## Pyruvate kinase (LOC100807615) in Glycine max [I1KMC2]

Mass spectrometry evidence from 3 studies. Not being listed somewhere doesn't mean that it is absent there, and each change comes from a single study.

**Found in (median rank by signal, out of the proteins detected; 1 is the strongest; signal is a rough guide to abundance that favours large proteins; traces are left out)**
• radicle  #220 of 3100 (1 study)
• root  #1400 of 5500 (1 study)
• alternative protein food  #2300 of 4300 (1 study)